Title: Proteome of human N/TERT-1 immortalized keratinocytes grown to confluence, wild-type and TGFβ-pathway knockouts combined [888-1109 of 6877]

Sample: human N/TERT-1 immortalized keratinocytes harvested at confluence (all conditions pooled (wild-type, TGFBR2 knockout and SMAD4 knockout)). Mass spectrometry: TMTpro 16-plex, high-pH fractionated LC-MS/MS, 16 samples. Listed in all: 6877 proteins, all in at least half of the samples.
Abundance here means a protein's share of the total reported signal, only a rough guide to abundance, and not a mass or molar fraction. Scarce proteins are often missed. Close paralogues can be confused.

- LAP3 Cytosol aminopeptidase; 230 ppm
- GTF3C1 General transcription factor 3C polypeptide 1; 230 ppm
- YME1L1 ATP-dependent zinc metalloprotease YME1L1; 230 ppm
- CDK5RAP3 CDK5 regulatory subunit-associated protein 3; 230 ppm
- TMEM214 Transmembrane protein 214; 230 ppm
- IK Protein Red; 230 ppm
- KARS1 Lysine--tRNA ligase; 230 ppm
- RHOT2 Mitochondrial Rho GTPase 2; 230 ppm
- SRP72 Signal recognition particle subunit SRP72; 230 ppm
- NDUFAF2 NADH dehydrogenase [ubiquinone] 1 alpha subcomplex assembly factor 2; 230 ppm
- STXBP3 Syntaxin-binding protein 3; 230 ppm
- CD63 CD63 antigen; 230 ppm
- ZC3HAV1 Zinc finger CCCH-type antiviral protein 1; 230 ppm
- PLRG1 Pleiotropic regulator 1; 230 ppm
- EIF3E Eukaryotic translation initiation factor 3 subunit E; 230 ppm
- SLIRP SRA stem-loop-interacting RNA-binding protein, mitochondrial; 230 ppm
- CTSZ Cathepsin Z; 220 ppm
- NBAS NBAS subunit of NRZ tethering complex; 220 ppm
- ERMP1 Endoplasmic reticulum metallopeptidase 1; 220 ppm
- MTCH2 Mitochondrial carrier homolog 2; 220 ppm
- SRP68 Signal recognition particle subunit SRP68; 220 ppm
- SLTM SAFB-like transcription modulator; 220 ppm
- MRPS35 Small ribosomal subunit protein mS35; 220 ppm
- NIPSNAP1 Protein NipSnap homolog 1; 220 ppm
- POLR1B DNA-directed RNA polymerase I subunit RPA2; 220 ppm
- MMP14 Matrix metalloproteinase-14; 220 ppm
- TOMM40 Mitochondrial import receptor subunit TOM40 homolog; 220 ppm
- UTP14A U3 small nucleolar RNA-associated protein 14 homolog A; 220 ppm
- S100A8 Protein S100-A8; 220 ppm
- FKBP8 Peptidyl-prolyl cis-trans isomerase FKBP8; 220 ppm
- FTSJ3 pre-rRNA 2'-O-ribose RNA methyltransferase FTSJ3; 220 ppm
- SORL1 Sortilin-related receptor; 220 ppm
- TM9SF4 Transmembrane 9 superfamily member 4; 220 ppm
- MRPL39 Large ribosomal subunit protein mL39; 220 ppm
- RPS14 Small ribosomal subunit protein uS11; 220 ppm
- RPL35 Large ribosomal subunit protein uL29; 220 ppm
- CYFIP1 Cytoplasmic FMR1-interacting protein 1; 220 ppm
- PRRC2C Protein PRRC2C; 220 ppm
- SSB Lupus La protein; 220 ppm
- AHCYL1 S-adenosylhomocysteine hydrolase-like protein 1; 220 ppm
- NDUFA4 Cytochrome c oxidase subunit NDUFA4; 220 ppm
- EIF2S2 Eukaryotic translation initiation factor 2 subunit 2; 220 ppm
- FAM120A Constitutive coactivator of PPAR-gamma-like protein 1; 220 ppm
- S100A9 Protein S100-A9; 220 ppm
- H1-10 Histone H1.10; 220 ppm
- AFDN Afadin; 220 ppm
- MCM2 DNA replication licensing factor MCM2; 220 ppm
- SEC62 Translocation protein SEC62; 220 ppm
- UQCRFS1 Cytochrome b-c1 complex subunit Rieske, mitochondrial; 220 ppm
- TRIP12 E3 ubiquitin-protein ligase TRIP12; 220 ppm
- RPS17 Small ribosomal subunit protein eS17; 220 ppm
- ERLIN1 Erlin-1; 220 ppm
- SNRPA1 U2 small nuclear ribonucleoprotein A'; 220 ppm
- CAST Calpastatin; 220 ppm
- ERBIN Erbin; 220 ppm
- FAP Prolyl endopeptidase FAP; 220 ppm
- BRD4 Bromodomain-containing protein 4; 220 ppm
- RAE1 mRNA export factor RAE1; 220 ppm
- SQLE Squalene monooxygenase; 220 ppm
- UTP15 U3 small nucleolar RNA-associated protein 15 homolog; 220 ppm
- RPS26 Small ribosomal subunit protein eS26; 220 ppm
- RRS1 Ribosome biogenesis regulatory protein homolog; 210 ppm
- CLINT1 Clathrin interactor 1; 210 ppm
- ABCC1 Multidrug resistance-associated protein 1; 210 ppm
- SMARCC1 SWI/SNF complex subunit SMARCC1; 210 ppm
- PCNA Proliferating cell nuclear antigen; 210 ppm
- HIBCH 3-hydroxyisobutyryl-CoA hydrolase, mitochondrial; 210 ppm
- ARF4 ADP-ribosylation factor 4; 210 ppm
- LUC7L2 Putative RNA-binding protein Luc7-like 2; 210 ppm
- GOLIM4 Golgi integral membrane protein 4; 210 ppm
- DNAJC13 DnaJ homolog subfamily C member 13; 210 ppm
- HCFC1 Host cell factor 1; 210 ppm
- TSFM Elongation factor Ts, mitochondrial; 210 ppm
- RBM4 RNA-binding protein 4; 210 ppm
- RRAS2 Ras-related protein R-Ras2; 210 ppm
- ATP6V1B2 V-type proton ATPase subunit B, brain isoform; 210 ppm
- WDR75 WD repeat-containing protein 75; 210 ppm
- SSR1 Translocon-associated protein subunit alpha; 210 ppm
- NDUFB10 NADH dehydrogenase [ubiquinone] 1 beta subcomplex subunit 10; 210 ppm
- PELP1 Proline-, glutamic acid- and leucine-rich protein 1; 210 ppm
- PSMD12 26S proteasome non-ATPase regulatory subunit 12; 210 ppm
- PSMD8 26S proteasome non-ATPase regulatory subunit 8; 210 ppm
- EHHADH Peroxisomal bifunctional enzyme; 210 ppm
- GNA11 Guanine nucleotide-binding protein subunit alpha-11; 210 ppm
- TM9SF3 Transmembrane 9 superfamily member 3; 210 ppm
- GOPC Golgi-associated PDZ and coiled-coil motif-containing protein; 210 ppm
- RPS23 Small ribosomal subunit protein uS12; 210 ppm
- MGME1 Mitochondrial genome maintenance exonuclease 1; 210 ppm
- SDHB Succinate dehydrogenase [ubiquinone] iron-sulfur subunit, mitochondrial; 210 ppm
- MDN1 Midasin; 210 ppm
- RBM10 RNA-binding protein 10; 210 ppm
- MCM4 DNA replication licensing factor MCM4; 210 ppm
- SUPT5H Transcription elongation factor SPT5; 210 ppm
- PPIE Peptidyl-prolyl cis-trans isomerase E; 210 ppm
- DLG1 Disks large homolog 1; 210 ppm
- P3H1 Prolyl 3-hydroxylase 1; 210 ppm
- RAN GTP-binding nuclear protein Ran; 210 ppm
- SLC12A4 Solute carrier family 12 member 4; 210 ppm
- SACM1L Phosphatidylinositol-3-phosphatase SAC1; 210 ppm
- KRT6C Keratin, type II cytoskeletal 6C; 210 ppm
- SSR4 Translocon-associated protein subunit delta; 210 ppm
- CELF1 CUGBP Elav-like family member 1; 200 ppm
- ZNF638 Zinc finger protein 638; 200 ppm
- RPL27A Large ribosomal subunit protein uL15; 200 ppm
- SCARB1 Scavenger receptor class B member 1; 200 ppm
- LBR Delta(14)-sterol reductase LBR; 200 ppm
- PARK7 Parkinson disease protein 7; 200 ppm
- SRSF5 Serine/arginine-rich splicing factor 5; 200 ppm
- SNRPD1 Small nuclear ribonucleoprotein Sm D1; 200 ppm
- ATP6V1A V-type proton ATPase catalytic subunit A; 200 ppm
- PLXNA1 Plexin-A1; 200 ppm
- ERH Enhancer of rudimentary homolog; 200 ppm
- NUP214 Nuclear pore complex protein Nup214; 200 ppm
- EFHD2 EF-hand domain-containing protein D2; 200 ppm
- CALD1 Caldesmon; 200 ppm
- TACSTD2 Tumor-associated calcium signal transducer 2; 200 ppm
- CHD2 Chromodomain-helicase-DNA-binding protein 2; 200 ppm
- YBX1 Y-box-binding protein 1; 200 ppm
- MMUT Methylmalonyl-CoA mutase, mitochondrial; 200 ppm
- NPC1 NPC intracellular cholesterol transporter 1; 200 ppm
- RPS5 Small ribosomal subunit protein uS7; 200 ppm
- AHCY Adenosylhomocysteinase; 200 ppm
- KRT10 Keratin, type I cytoskeletal 10; 200 ppm
- LPCAT1 Lysophosphatidylcholine acyltransferase 1; 200 ppm
- EIF4B Eukaryotic translation initiation factor 4B; 200 ppm
- ZFR Zinc finger RNA-binding protein; 200 ppm
- F3 Tissue factor; 200 ppm
- NUP50 Nuclear pore complex protein Nup50; 200 ppm
- CLPB Mitochondrial disaggregase; 200 ppm
- STX5 Syntaxin-5; 200 ppm
- USP39 Ubiquitin carboxyl-terminal hydrolase 39; 200 ppm
- FAHD1 Oxaloacetate tautomerase FAHD1, mitochondrial; 200 ppm
- EIF3H Eukaryotic translation initiation factor 3 subunit H; 200 ppm
- UPF1 Regulator of nonsense transcripts 1; 200 ppm
- SMPD4 Sphingomyelin phosphodiesterase 4; 200 ppm
- MRE11 Double-strand break repair protein MRE11; 200 ppm
- EMD Emerin; 200 ppm
- CTNNBL1 Beta-catenin-like protein 1; 200 ppm
- EIF3I Eukaryotic translation initiation factor 3 subunit I; 200 ppm
- CLTB Clathrin light chain B; 200 ppm
- PWP2 Periodic tryptophan protein 2 homolog; 200 ppm
- GLS Glutaminase kidney isoform, mitochondrial; 200 ppm
- RNMT mRNA cap guanine-N(7) methyltransferase; 200 ppm
- PGRMC1 Membrane-associated progesterone receptor component 1; 200 ppm
- DARS1 Aspartate--tRNA ligase, cytoplasmic; 200 ppm
- SCEL Sciellin; 200 ppm
- ARL1 ADP-ribosylation factor-like protein 1; 200 ppm
- PARN Poly(A)-specific ribonuclease PARN; 200 ppm
- WDR18 WD repeat-containing protein 18; 200 ppm
- HMGA1 High mobility group protein HMG-I/HMG-Y; 200 ppm
- NOL6 Nucleolar protein 6; 200 ppm
- RAD21 Double-strand-break repair protein rad21 homolog; 200 ppm
- STIP1 Stress-induced-phosphoprotein 1; 200 ppm
- DSC3 Desmocollin-3; 200 ppm
- SMARCD2 SWI/SNF-related matrix-associated actin-dependent regulator of chromatin subfamily D member 2; 200 ppm
- LPCAT2 Lysophosphatidylcholine acyltransferase 2; 190 ppm
- MCCC2 Methylcrotonoyl-CoA carboxylase beta chain, mitochondrial; 190 ppm
- BCAP29 B-cell receptor-associated protein 29; 190 ppm
- ARL6IP5 PRA1 family protein 3; 190 ppm
- OCIAD1 OCIA domain-containing protein 1; 190 ppm
- TM9SF2 Transmembrane 9 superfamily member 2; 190 ppm
- DDX50 ATP-dependent RNA helicase DDX50; 190 ppm
- TPI1 Triosephosphate isomerase; 190 ppm
- DBT Lipoamide acyltransferase component of branched-chain alpha-keto acid dehydrogenase complex, mitochondrial; 190 ppm
- PSMC6 26S proteasome regulatory subunit 10B; 190 ppm
- EIF3D Eukaryotic translation initiation factor 3 subunit D; 190 ppm
- FAR1 Fatty acyl-CoA reductase 1; 190 ppm
- DDX60 Probable ATP-dependent RNA helicase DDX60; 190 ppm
- NDUFC2 NADH dehydrogenase [ubiquinone] 1 subunit C2; 190 ppm
- LEMD3 Inner nuclear membrane protein Man1; 190 ppm
- TUBA1C Tubulin alpha-1C chain; 190 ppm
- KIAA1217 Sickle tail protein homolog; 190 ppm
- CTSA Lysosomal protective protein; 190 ppm
- NUP160 Nuclear pore complex protein Nup160; 190 ppm
- RPL15 Large ribosomal subunit protein eL15; 190 ppm
- SP100 Nuclear autoantigen Sp-100; 190 ppm
- DIDO1 Death-inducer obliterator 1; 190 ppm
- CDC73 Parafibromin; 190 ppm
- ADAM10 Disintegrin and metalloproteinase domain-containing protein 10; 190 ppm
- MAP4 Microtubule-associated protein 4; 190 ppm
- MFN2 Mitofusin-2; 190 ppm
- TPD52L2 Tumor protein D54; 190 ppm
- SART1 U4/U6.U5 tri-snRNP-associated protein 1; 190 ppm
- PSMA6 Proteasome subunit alpha type-6; 190 ppm
- BCAT2 Branched-chain-amino-acid aminotransferase, mitochondrial; 190 ppm
- LACTB Serine beta-lactamase-like protein LACTB, mitochondrial; 190 ppm
- SRSF6 Serine/arginine-rich splicing factor 6; 190 ppm
- SUMO1 Small ubiquitin-related modifier 1; 190 ppm
- GRSF1 G-rich sequence factor 1; 190 ppm
- BAIAP2 BAR/IMD domain-containing adapter protein 2; 190 ppm
- NOP14 Nucleolar protein 14; 190 ppm
- AP2A2 AP-2 complex subunit alpha-2; 190 ppm
- INTS1 Integrator complex subunit 1; 190 ppm
- DDX6 Probable ATP-dependent RNA helicase DDX6; 190 ppm
- MRPS7 Small ribosomal subunit protein uS7m; 190 ppm
- PPIF Peptidyl-prolyl cis-trans isomerase F, mitochondrial; 190 ppm
- EIF5B Eukaryotic translation initiation factor 5B; 190 ppm
- EIF2S1 Eukaryotic translation initiation factor 2 subunit 1; 190 ppm
- NIPBL Nipped-B-like protein; 190 ppm
- RBM12B RNA-binding protein 12B; 190 ppm
- SUPT6H Transcription elongation factor SPT6; 190 ppm
- RCN2 Reticulocalbin-2; 190 ppm
- PA2G4 Proliferation-associated protein 2G4; 190 ppm
- DSTN Destrin; 190 ppm
- CISD2 CDGSH iron-sulfur domain-containing protein 2; 190 ppm
- RRP1B Ribosomal RNA processing protein 1 homolog B; 190 ppm
- NKRF NF-kappa-B-repressing factor; 180 ppm
- SRSF9 Serine/arginine-rich splicing factor 9; 180 ppm
- SEPTIN9 Septin-9; 180 ppm
- TASOR Protein TASOR; 180 ppm
- MST1R Macrophage-stimulating protein receptor; 180 ppm
- GOLM1 Golgi membrane protein 1; 180 ppm
- HARS2 Histidine--tRNA ligase, mitochondrial; 180 ppm
- MSLN Mesothelin; 180 ppm
- NCKAP1 Nck-associated protein 1; 180 ppm
- CASK Peripheral plasma membrane protein CASK; 180 ppm
- SRP54 Signal recognition particle subunit SRP54; 180 ppm
- UBA1 Ubiquitin-like modifier-activating enzyme 1; 180 ppm
- DDX47 Probable ATP-dependent RNA helicase DDX47; 180 ppm
- AP1G1 AP-1 complex subunit gamma-1; 180 ppm
- LRRC8A Volume-regulated anion channel subunit LRRC8A; 180 ppm
- ARCN1 Coatomer subunit delta; 180 ppm